**PC 18:1_16:1**

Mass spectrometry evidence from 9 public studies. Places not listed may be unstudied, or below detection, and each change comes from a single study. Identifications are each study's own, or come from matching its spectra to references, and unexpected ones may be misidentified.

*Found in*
* blood plasma (Homo sapiens): 3 studies
* blood serum (Homo sapiens): 1 study
* umbilical cord blood plasma (Homo sapiens): 1 study
* U2OS cells (Homo sapiens): 1 study
* bone marrow-derived macrophages (Mus musculus): 1 study
* liver (Mus musculus): 1 study
* white adipose tissue (Myotis lucifugus): 1 study

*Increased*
* TLR2 ligand (48 h) vs untreated [bone marrow-derived macrophages from male C57BL/6J mice]: 3.7x (n=4)
* TLR4 ligand (48 h) vs untreated [bone marrow-derived macrophages from male C57BL/6J mice]: 1.8x (n=4)
* TLR7 ligand (48 h) vs untreated [bone marrow-derived macrophages from male C57BL/6J mice]: 6.3x (n=4)
* TLR9 ligand (48 h) vs untreated [bone marrow-derived macrophages from male C57BL/6J mice]: 6.7x (n=4); this study has 4 more such comparisons
* TLR7 ligand (24 h) vs untreated [bone marrow-derived macrophages differentiated in culture from C57BL/6J mice]: 1.7x (n=4)
* TLR9 ligand (24 h) vs untreated [bone marrow-derived macrophages differentiated in culture from C57BL/6J mice]: 1.6x (n=4)
* TLR2 ligand (48 h) vs untreated [bone marrow-derived macrophages differentiated in culture from C57BL/6J mice]: 3x (n=4)
* TLR7 ligand (48 h) vs untreated [bone marrow-derived macrophages differentiated in culture from C57BL/6J mice]: 4.7x (n=4)
* TLR9 ligand (48 h) vs untreated [bone marrow-derived macrophages differentiated in culture from C57BL/6J mice]: 3.8x (n=4)
* TLR2 ligand (48 h) vs untreated, wild type [bone marrow-derived macrophages from C57BL/6J mice]: 3.2x (n=4)
* TLR2 ligand (48 h) vs untreated, TRIF knockout [bone marrow-derived macrophages from C57BL/6J mice]: 2.9x (n=4)
* TLR3 ligand (48 h) vs untreated, TRIF knockout [bone marrow-derived macrophages from C57BL/6J mice]: 1.9x (n=4)
* TLR4 ligand (48 h) vs untreated, TRIF knockout [bone marrow-derived macrophages from C57BL/6J mice]: 2.6x (n=3)
* TLR2 ligand (48 h) vs untreated [bone marrow-derived macrophages from C57BL/6J mice]: 3x (n=4)
* TLR4 ligand (48 h) vs untreated [bone marrow-derived macrophages from C57BL/6J mice]: 1.7x (n=4)
* TLR7 ligand (48 h) vs untreated [bone marrow-derived macrophages from C57BL/6J mice]: 3.7x (n=4)
* TLR9 ligand (48 h) vs untreated [bone marrow-derived macrophages from C57BL/6J mice]: 3.2x (n=4)
* TLR4 ligand vs untreated [bone marrow-derived macrophages from C57BL/6J mice, wild-type]: 2x (n=4)
* interferon-gamma vs untreated, in IFNAR knockout cells [bone marrow-derived macrophages from C57BL/6J mice, IFNAR knockout]: 2.2x (n=4)
* TLR4 ligand vs untreated, in IFNAR knockout cells [bone marrow-derived macrophages from C57BL/6J mice, IFNAR knockout]: 2.4x (n=4)
* chronic 10% CCl4 vs olive oil control [liver of adult male mice]: 2.9x (n=6)

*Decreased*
* acetylated LDL preload vs untreated [bone marrow-derived macrophages from male C57BL/6J mice]: 2.1x (n=4)
* dimerizer (24 h) vs untreated [human U2OS osteosarcoma cells expressing Dmr-PERK]: 1.5x (n=3)